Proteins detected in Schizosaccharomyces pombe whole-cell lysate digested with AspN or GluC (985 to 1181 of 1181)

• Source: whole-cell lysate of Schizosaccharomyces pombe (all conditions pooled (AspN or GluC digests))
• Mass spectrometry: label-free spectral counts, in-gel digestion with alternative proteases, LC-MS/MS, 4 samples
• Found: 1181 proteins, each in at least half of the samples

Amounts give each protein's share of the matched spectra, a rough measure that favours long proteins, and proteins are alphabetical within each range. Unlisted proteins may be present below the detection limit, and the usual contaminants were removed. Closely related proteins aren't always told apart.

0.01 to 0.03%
• abc4 ATP-binding cassette transporter abc4
• amk2 5'-AMP-activated protein kinase subunit beta
• ams1 Alpha-mannosidase
• ard1 N-terminal acetyltransferase A complex catalytic subunit ard1
• arp5 Actin-like protein arp5
• arp9 SWI/SNF and RSC complexes subunit arp9
• asp1 Inositol hexakisphosphate and diphosphoinositol-pentakisphosphate kinase
• atp5 ATP synthase subunit 5, mitochondrial
• cbr1 NADH-cytochrome b5 reductase 1
• cip2 RNA-binding post-transcriptional regulator cip2
• coq5 2-methoxy-6-polyprenyl-1,4-benzoquinol methylase, mitochondrial
• cox13 Cytochrome c oxidase subunit 13, mitochondrial
• cwf10 Pre-mRNA-splicing factor cwf10
• cwh43 Protein cwh43
• doa10 ERAD-associated E3 ubiquitin-protein ligase doa10
• dpm3 Dolichol-phosphate mannosyltransferase subunit 3
• end3 Actin cytoskeleton-regulatory complex protein end3
• erb1 Ribosome biogenesis protein erb1
• fib1 rRNA 2'-O-methyltransferase fibrillarin
• fmn1 Riboflavin kinase
• gmf1 Actin-depolymerizing factor gmf1
• hhp1 Casein kinase I homolog hhp1
• kap114 Importin subunit beta-5
• mcm3 DNA replication licensing factor mcm3
• mkt1 Post-transcriptional regulator mkt1
• mug138 Putative zinc protease mug138
• mug157 Meiotically up-regulated gene 157 protein
• mug161 CWF19-like protein mug161
• myo2 Myosin type-2 heavy chain 1
• nbp35 Cytosolic Fe-S cluster assembly factor nbp35
• nop12 Nucleolar protein 12
• not3 General negative regulator of transcription subunit 3
• ntf2 Nuclear transport factor 2
• nudc Nuclear movement protein nudc
• nup186 Nucleoporin nup186
• otu2 Ubiquitin thioesterase otu2
• phb2 Prohibitin-2
• pka1 cAMP-dependent protein kinase catalytic subunit
• pla1 Poly(A) polymerase pla1
• pmr1 Calcium-transporting ATPase 1
• ppp1 Pescadillo homolog
• prp19 Pre-mRNA-processing factor 19
• prp43 Probable pre-mRNA-splicing factor ATP-dependent RNA helicase prp43
• psp3 Subtilase-type proteinase psp3
• ptc1 Protein phosphatase 2C homolog 1
• rer1 Protein rer1
• rnc1 RNA-binding protein rnc1
• rpb5 DNA-directed RNA polymerases I, II, and III subunit RPABC1
• rpc53 DNA-directed RNA polymerase III subunit rpc4
• rpl3001 Large ribosomal subunit protein eL30A
• rpn12 26S proteasome regulatory subunit rpn12
• rps1601 Small ribosomal subunit protein uS9A
• sda1 Protein sda1
• sds21 Serine/threonine-protein phosphatase PP1-2
• sec65 Signal recognition particle sec65 subunit
• sgd1 Suppressor of glycerol defect protein 1
• sim3 NASP-related protein sim3
• sip1 Pof6 interactor protein 1
• ski3 Superkiller protein 3
• smd2 Small nuclear ribonucleoprotein Sm D2
• snf21 Chromatin structure-remodeling complex subunit snf21
• sou1 Sorbose reductase sou1
• SPAC17C9.11c Uncharacterized protein C17C9.11c
• SPAC17G8.08c GDT1-like protein C17G8.08c
• SPAC19B12.01 TPR repeat-containing protein C19B12.01
• SPAC23A1.17 SH3 domain-containing protein C23A1.17
• SPAC24C9.02c Putative holocytochrome-c1 synthase
• SPAC2E11.10 Putative 2-hydroxyacid dehydrogenase UNK4.10
• SPAC589.06c Uncharacterized protein C589.06c
• SPAC644.13c Protein YIP4
• SPAC694.04c MYG1 protein C694.04c
• SPAC6C3.08 Ankyrin repeat-containing protein C6C3.08
• SPAC926.08c Ribosome production factor 2 homolog
• SPBC119.15 GPN-loop GTPase 1
• SPBC13E7.08c Uncharacterized protein C13E7.08c
• SPBC14F5.13c Alkaline phosphatase
• SPBC15D4.09c Probable cystathionine gamma-synthase
• SPBC16D10.01c Probable assembly chaperone of rpl4
• SPBC1711.16 Uncharacterized WD repeat-containing protein C17D11.16
• SPBC17G9.06c Putative lysine N-acyltransferase C17G9.06c
• SPBC18A7.01 Uncharacterized peptidase C18A7.01
• SPBC19F5.03 Uncharacterized protein C19F5.03
• SPBC21C3.15c Putative aldehyde dehydrogenase-like protein C21C3
• SPBC4B4.04 Eukaryotic translation initiation factor 2A
• SPBC83.16c Inclusion body clearance protein IML2
• SPBC887.17 Putative xanthine/uracil permease C887.17
• SPBP35G2.12 Uncharacterized Nudix hydrolase P35G2.12
• SPBP8B7.05c Carbonic anhydrase
• SPCC1020.07 Putative uncharacterized hydrolase C1020.07
• SPCC1223.09 Uricase
• SPCC126.12 Protein NIF3 homolog
• SPCC1450.12 PX domain-containing protein C1450.12
• SPCC1840.07c Uncharacterized protein C1840.07c
• SPCC330.03c Uncharacterized heme-binding protein C330.03c
• SPCC553.02 Putative glutamine-dependent NAD(+) synthetase
• srk1 Serine/threonine-protein kinase srk1
• srp72 Signal recognition particle subunit srp72
• ssr2 SWI/SNF and RSC complexes subunit ssr2
• stp1 Low molecular weight phosphotyrosine protein phosphatase
• syo2 Armadillo repeat protein involved in nucleocytoplasmic transport Syo2
• tcd1 tRNA threonylcarbamoyladenosine dehydratase
• thr1 Homoserine kinase
• tif225 Translation initiation factor eIF2B subunit epsilon
• tim23 Mitochondrial import inner membrane translocase subunit tim23
• trm10 tRNA (guanine(9)-N1)-methyltransferase
• tsr2 Pre-rRNA-processing protein tsr2
• ubc15 Ubiquitin-conjugating enzyme E2 15
• ubp3 Probable ubiquitin carboxyl-terminal hydrolase 3
• ubx4 UBX domain-containing protein 4
• urg3 Protein urg3
• utp22 U3 small nucleolar RNA-associated protein 22
• vma13 V-type proton ATPase subunit H
• vma6 V-type proton ATPase subunit d
• vps1302 Intermembrane lipid transfer protein vps1302
• vps74 Vacuolar protein sorting-associated protein 74
• ykt6 Synaptobrevin homolog ykt6
• yop1 Protein yop1
• zta1 Probable quinone oxidoreductase

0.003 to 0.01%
• alp31 Tubulin-specific chaperone A
• ath1 Ataxin-2 homolog
• bzz1 Protein BZZ1
• cbs2 5'-AMP-activated protein kinase subunit gamma
• clr6 Histone deacetylase clr6
• csx2 Protein csx2
• cwf3 Pre-mRNA-splicing factor cwf3
• dga1 Diacylglycerol O-acyltransferase 1
• edc3 Enhancer of mRNA-decapping protein 3
• erg2 C-8 sterol isomerase erg2
• erg25 C-4 methylsterol oxidase erg25
• ght2 High-affinity glucose transporter ght2
• gtp1 GTP-binding protein 1
• hac1 2-hydroxyacyl-CoA lyase
• hba1 Brefeldin A resistance protein
• ker1 DNA-directed RNA polymerase I subunit rpa14
• los1 Exportin-T
• lsd90 Protein lsd90
• lsg1 Large subunit GTPase 1
• lsm4 LSM complex subunit lsm4
• met9 Methylenetetrahydrofolate reductase 1
• nup60 Nucleoporin nup60
• osm1 Fumarate reductase
• pdp2 PWWP domain-containing protein2
• pex11 Peroxisomal biogenesis factor 11
• pex14 Peroxisomal membrane protein pex14
• pi030 Uncharacterized protein C691.05c
• pi048 Uncharacterized alpha-1,2-galactosyltransferase C8D2.17
• pin1 Peptidyl-prolyl cis-trans isomerase pin1
• ppk3 Protein kinase domain-containing protein ppk3
• pre3 Probable proteasome subunit beta type-1
• pre8 Probable proteasome subunit alpha type-2
• ptr1 E3 ubiquitin-protein ligase ptr1
• ria1 Ribosome assembly protein 1
• rna14 mRNA 3'-end-processing protein rna14
• rpl2101 Large ribosomal subunit protein eL21A
• rps1902 Small ribosomal subunit protein eS19B
• rps901 Small ribosomal subunit protein uS4A
• rrp14n Ribosomal RNA-processing protein 14-N
• rss1 Heterochromatin silencing protein rss1
• sec232 Protein transport protein sec23-2
• sec72 ADP-ribosylation factor guanine nucleotide-exchange factor sec72
• sec8 Exocyst complex component sec8
• SPAC1071.05 Histidine protein methyltransferase 1
• SPAC1D4.02c Uncharacterized protein C1D4.02c
• SPAC22G7.10 Pre-mRNA polyadenylation factor fip1
• SPAC25G10.01 Uncharacterized RNA-binding protein C25G10.01
• SPAC25H1.08c Uncharacterized WD repeat-containing protein C25H1.08c
• SPAC2E11.15 Uncharacterized protein UNK4,15
• SPAC31A2.04c Probable proteasome subunit beta type-4
• SPAC328.01c Uncharacterized protein C328.01c
• SPAC3A11.13 Probable prefoldin subunit 6
• SPAC3H8.02 CRAL-TRIO domain-containing protein C3H8.02
• SPAC890.06 Probable nucleoporin C890.06
• SPAPB17E12.14c Probable 6-phosphofructo-2-kinase PB17E12.14c
• SPBC1709.19c NifU-like protein C1709.19c
• SPBC1711.05 LisH domain-containing protein C1711.05
• SPBC365.01 CRAL-TRIO domain-containing protein C365.01
• SPBC3D6.06c Ribose-phosphate pyrophosphokinase 5
• SPBC428.15 Uncharacterized GTP-binding protein C428.15
• SPBC4F6.05c L-type lectin-like domain-containing protein C4F6.05c
• SPBC9B6.11c Probable RNA exonuclease C9B6.11c
• SPBPB7E8.01 Uncharacterized protein PB7E8.01
• SPCC1393.13 Damage-control phosphatase SPCC1393.13
• SPCC18.17c Uncharacterized protein C18.17c
• SPCC1827.05c Uncharacterized RNA-binding protein C1827.05c
• SPCC4G3.13c CUE domain-containing protein 4, mitochondrial
• ssb1 Replication factor A protein 1
• syj1 Inositol-1,4,5-trisphosphate 5-phosphatase 1
• taf5 SAGA complex/transcription factor TFIID complex subunit Taf5
• tif412 ATP-dependent RNA helicase fal1
• tim10 Mitochondrial import inner membrane translocase subunit tim10
• tom5 Mitochondrial import receptor subunit tom5
• trm5 tRNA (guanine(37)-N(1))-methyltransferase
• ufd1 Ubiquitin fusion degradation protein 1
• vac8 Vacuolar protein 8
• vps17 Vacuolar protein sorting-associated protein 17
• vti1 Vesicle transport v-SNARE protein vti1
• ypt3 GTP-binding protein ypt3